**Proteins co-purifying with HA-tagged FBW2 from Arabidopsis thaliana seedlings**

FBW2 is an F-box protein. F-box proteins are the substrate-recognition subunits of SCF ubiquitin ligases, which mark target proteins for destruction, and FBW2 promotes turnover of the small-RNA-binding protein ARGONAUTE1. Seedlings overexpressing HA-tagged FBW2 from the 35S promoter were lightly crosslinked with formaldehyde and immunoprecipitated with anti-HA beads. Wild-type Col-0 seedlings, which carry no tagged protein, went through the same procedure as the control.

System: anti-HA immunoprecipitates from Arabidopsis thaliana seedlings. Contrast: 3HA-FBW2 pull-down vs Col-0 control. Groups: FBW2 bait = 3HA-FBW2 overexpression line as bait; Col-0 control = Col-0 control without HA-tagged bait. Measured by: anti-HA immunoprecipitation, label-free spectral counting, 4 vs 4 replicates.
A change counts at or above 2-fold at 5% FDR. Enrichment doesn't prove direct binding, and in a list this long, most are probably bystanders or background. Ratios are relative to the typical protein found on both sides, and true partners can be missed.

Of 1402 proteins tested, 109 were enriched.

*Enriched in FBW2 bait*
RPN1A/RPN1B (26S proteasome non-ATPase regulatory subunit 2 homolog A) [Q9SIV2]: 42x, 4/4 agree, q=6e-05; PAC1/PAC2 (Proteasome subunit alpha type-4-A) [O81148]: 25x, 4/4 agree, q=0.0002; RPT6A/RPT6B (26S proteasome regulatory subunit 8 homolog A) [Q9C5U3]: 22x, 4/4 agree, q=0.0004; HSP90-3 (Heat shock protein 90-3) [P51818]: 21x, 4/4 agree, q=0.03; RPT1A (26S proteasome regulatory subunit 7 homolog A) [Q9SSB5]: 19x, 4/4 agree, q=0.0005; PED1 (3-ketoacyl-CoA thiolase 2, peroxisomal) [Q56WD9]: 18x, 4/4 agree, q=0.005; BIG (Auxin transport protein BIG) [Q9SRU2]: 17x, 4/4 agree, q=0.001; AIM1 (Peroxisomal fatty acid beta-oxidation multifunctional protein AIM1) [Q9ZPI6]: 17x, 4/4 agree, q=0.0007; PBE1 (Proteasome subunit beta type-5-A) [O23717]: 16x, 4/4 agree, q=0.0007; RPN5A/RPN5B (26S proteasome non-ATPase regulatory subunit 12 homolog A) [Q9FIB6]: 15x, 4/4 agree, q=0.0005; PBF1 (Proteasome subunit beta type-1) [P42742]: 15x, 4/4 agree, q=0.002; RPT3 (26S proteasome regulatory subunit 6B homolog) [Q9SEI4]: 11x, 4/4 agree, q=0.0004; RPN11 (26S proteasome non-ATPase regulatory subunit 14 homolog) [Q9LT08]: 11x, 4/4 agree, q=0.005; PAA1 (Proteasome subunit alpha type-6-A) [O81146]: 11x, 4/4 agree, q=0.004.
HSP90-1 (Heat shock protein 90-1) [P27323]: 11x, 4/4 agree, q=0.002; ATJ2 (Chaperone protein dnaJ 2) [P42825]: 10x, 4/4 agree, q=0.004; PAB2 (Polyadenylate-binding protein 2) [P42731]: 9x, 4/4 agree, q=0.004; CCT7 (T-complex protein 1 subunit eta) [Q9SF16]: 8.9x, 4/4 agree, q=0.002; RPL35A (Large ribosomal subunit protein uL29z) [Q9SF53]: 8.5x, 4/4 agree, q=0.01; RPN10 (26S proteasome non-ATPase regulatory subunit 4 homolog) [P55034]: 8.4x, 4/4 agree, q=0.005; EMB1144 (Chorismate synthase, chloroplastic) [P57720]: 8.4x, 4/4 agree, q=0.01; ATJ3 (Chaperone protein dnaJ 3) [Q94AW8]: 7.5x, 4/4 agree, q=0.01; CCT8 (T-complex protein 1 subunit theta) [Q94K05]: 7.3x, 4/4 agree, q=0.004; XI-K (Myosin-17) [F4K5J1]: 7.3x, 4/4 agree, q=0.03; At1g69250 (Nuclear transport factor 2 (NTF2) ...) [AT1G69250]: 7.2x, 4/4 agree, q=0.01; HSP70-4 (Heat shock 70 kDa protein 4) [Q9LHA8]: 7x, 4/4 agree, q=0.01; RPL7C (Large ribosomal subunit protein uL30x) [P60039]: 6.4x, 4/4 agree, q=0.008; EIF4G (Eukaryotic translation initiation factor 4G) [Q76E23]: 6.3x, 4/4 agree, q=0.03.
At5g61970 (signal recognition particle-relate...) [AT5G61970]: 6.1x, 4/4 agree, q=0.03; AT3G45030.1-AT5G62300.1 (Ribosomal protein S10p...): 6x, 4/4 agree, q=0.03; FMT (Clustered mitochondria protein) [F4J5S1]: 5.7x, 4/4 agree, q=0.03; At1g27090 (glycine-rich protein) [AT1G27090]: 5.4x, 4/4 agree, q=0.05; At5g40420 (Oleosin 21.2 kDa) [Q39165]: 5.3x, 4/4 agree, q=0.0007; RPS7C (Small ribosomal subunit protein eS7x) [Q8LD03]: 5.2x, 4/4 agree, q=0.05; CCT1 (T-complex protein 1 subunit alpha) [P28769]: 5.1x, 4/4 agree, q=0.03; IBR3 (Probable acyl-CoA dehydrogenase IBR3) [Q8RWZ3]: 5.1x, 4/4 agree, q=0.03; RPL10C (Large ribosomal subunit protein uL16x) [Q93W22]: 5.1x, 4/4 agree, q=0.02; CML13 (Probable calcium-binding protein CML13) [Q94AZ4]: 5x, 4/4 agree, q=0.03; CDC48A/CDC48D/CDC48E (Cell division control protein 48 homolog A) [P54609]: 4.9x, 4/4 agree, q=0.0004; RPL14B (Large ribosomal subunit protein eL14y) [Q9T043]: 4.9x, 4/4 agree, q=0.03; At5g19510 (Elongation factor 1-beta 2) [Q9SCX3]: 4.8x, 4/4 agree, q=0.03; CCT4 (T-complex protein 1 subunit delta) [Q9LV21]: 4.8x, 4/4 agree, q=0.04.
OL2 (Oleosin 20.3 kDa) [Q42431]: 4.6x, 4/4 agree, q=0.006; HSP70-2 (Heat shock 70 kDa protein 2) [P22954]: 4.3x, 4/4 agree, q=0.04; At4g25140 (Oleosin 18.5 kDa) [P29525]: 4.2x, 4/4 agree, q=0.007; At2g21390 (Coatomer subunit alpha-2) [Q9SJT9]: 4.1x, 4/4 agree, q=0.04; PBA1 (Proteasome subunit beta type-6) [Q8LD27]: 3.8x, 4/4 agree, q=0.01; NBR1 (Protein NBR1 homolog) [Q9SB64]: 3.1x, 4/4 agree, q=0.002; CPN60A1 (Chaperonin 60 subunit alpha 1, chloroplastic) [P21238]: 3x, 4/4 agree, q=0.04; PATL1 (Patellin-1) [Q56WK6]: 2.4x, 4/4 agree, q=0.03; GGAT1 (Glutamate--glyoxylate aminotransferase 1) [Q9LR30]: 2.3x, 4/4 agree, q=0.02; RPS4A/RPS4B/RPS4D (Small ribosomal subunit protein eS4z) [Q93VH9]: 2.3x, 4/4 agree, q=0.03.

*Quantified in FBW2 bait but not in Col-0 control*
CUL1 (Cullin-1) [Q94AH6]: 4/4 replicates; FBW2 (F-box protein FBW2) [Q9ZPE4]: 4/4 replicates; RPT5A (26S proteasome regulatory subunit 6A homolog A) [Q9SEI2]: 4/4 replicates; LON2 (Lon protease homolog 2, peroxisomal) [O64948]: 4/4 replicates; MFP2 (Peroxisomal fatty acid beta-oxidation multifunctional protein MFP2) [Q9ZPI5]: 4/4 replicates; At1g02150 (Pentatricopeptide repeat-containing protein At1g02150) [Q8LPS6]: 4/4 replicates; PAA2 (Proteasome subunit alpha type-6-B) [O81147]: 4/4 replicates; RPN2A (26S proteasome non-ATPase regulatory subunit 1 homolog A) [O48844]: 4/4 replicates; PAG1 (Proteasome subunit alpha type-3) [O23715]: 4/4 replicates.
SKP1B (SKP1-like protein 1B) [Q9FHW7]: 4/4 replicates; RPN3A (26S proteasome non-ATPase regulatory subunit 3 homolog A) [Q9LNU4]: 4/4 replicates; PAE1 (Proteasome subunit alpha type-5-A) [O81149]: 4/4 replicates; PAF1 (Proteasome subunit alpha type-1-A) [P34066]: 4/4 replicates; RBX1A (RING-box protein 1a) [Q940X7]: 4/4 replicates; RPN12A (26S proteasome non-ATPase regulatory subunit 8 homolog A) [Q9SGW3]: 4/4 replicates; UPL2 (E3 ubiquitin-protein ligase UPL2) [Q8H0T4]: 4/4 replicates; SKP1A (SKP1-like protein 1A) [Q39255]: 4/4 replicates; AGO1 (Protein argonaute 1) [O04379]: 4/4 replicates.
At3g12800 (Peroxisomal 2,4-dienoyl-CoA reductase [(3E)-enoyl-CoA-producing]) [Q9LTV6]: 4/4 replicates; PA200 (Proteasome activator subunit 4) [F4JC97]: 4/4 replicates; PAD1 (Proteasome subunit alpha type-7-A) [P30186]: 4/4 replicates; CCT2 (T-complex protein 1 subunit beta) [Q940P8]: 4/4 replicates; RPL15B (Large ribosomal subunit protein eL15y) [Q8VYF1]: 4/4 replicates; SGT1B (Protein SGT1 homolog B) [Q9SUT5]: 4/4 replicates; RPN7 (26S proteasome non-ATPase regulatory subunit 6 homolog) [Q93Y35]: 4/4 replicates; PBG1 (Proteasome subunit beta type-4) [Q7DLR9]: 4/4 replicates; At1g16790 (ribosomal protein-related) [AT1G16790]: 4/4 replicates.
CCT5 (T-complex protein 1 subunit epsilon) [O04450]: 4/4 replicates; RPS13A (Small ribosomal subunit protein uS15z) [P59223]: 4/4 replicates; XI-2 (Myosin-6) [Q9LKB9]: 4/4 replicates; UPL3 (E3 ubiquitin-protein ligase UPL3) [Q6WWW4]: 4/4 replicates; CCT3 (T-complex protein 1 subunit gamma) [Q84WV1]: 4/4 replicates; CCT6A/CCT6B (T-complex protein 1 subunit zeta 1) [Q9M888]: 4/4 replicates; At5g42220 (Ubiquitin-like superfamily protein) [AT5G42220]: 4/4 replicates; PAB1 (Proteasome subunit alpha type-2-A) [O23708]: 4/4 replicates; RPT4A (26S proteasome regulatory subunit 10B homolog A) [Q9SEI3]: 4/4 replicates.
PBD2 (Proteasome subunit beta type-2-B) [O24633]: 4/4 replicates; At4g31480/At4g31490 (Coatomer subunit beta-1) [Q9SV21]: 4/4 replicates; PXG1 (Peroxygenase 1) [O81270]: 4/4 replicates; OL3 (Oleosin 14.9 kDa) [Q43284]: 4/4 replicates; RPN6 (26S proteasome non-ATPase regulatory subunit 11 homolog) [Q9LP45]: 4/4 replicates; PER22 (Peroxidase 22) [P24102]: 4/4 replicates; At4g02480 (AAA-type ATPase family protein) [AT4G02480]: 4/4 replicates; CRD (12S seed storage protein CRD) [Q9ZWA9]: 4/4 replicates; BRR2A (DExH-box ATP-dependent RNA helicase DExH12) [Q9SYP1]: 4/4 replicates.
At1g62020 (Coatomer subunit alpha-1) [Q94A40]: 4/4 replicates; XI-1 (Myosin-5) [Q39160]: 4/4 replicates; CHLD (Magnesium-chelatase subunit ChlD, chloroplastic) [Q9SJE1]: 4/4 replicates; ACX1 (Peroxisomal acyl-coenzyme A oxidase 1) [O65202]: 4/4 replicates; AT2S1 (2S seed storage protein 1) [P15457]: 4/4 replicates; ASK21 (SKP1-like protein 21) [Q8LF97]: 4/4 replicates; CSN5A (COP9 signalosome complex subunit 5a) [Q8LAZ7]: 4/4 replicates; RPN9B (26S proteasome non-ATPase regulatory subunit 13 homolog B) [Q8GYA6]: 4/4 replicates; At3g05545 (RING/U-box superfamily protein) [AT3G05545]: 4/4 replicates.
CSN7 (COP9 signalosome complex subunit 7) [Q94JU3]: 4/4 replicates; At1g02080 (transcription regulators) [AT1G02080]: 4/4 replicates; RPS7A (Small ribosomal subunit protein eS7z) [Q9C514]: 4/4 replicates.

The bait comes down with CUL1 and SKP1B, the core of an SCF complex, together with many subunits of the 26S proteasome and chaperones such as HSP90 and the CCT chaperonin. Peroxisomal fatty-acid beta-oxidation enzymes are also enriched; these are very abundant in young seedlings. Because the extract was crosslinked, some of these partners may be indirect or abundant bystanders rather than direct binders. The four replicates per condition are affinity-purification repeats of only two independent biological replicates, so the evidence is weaker than the count suggests.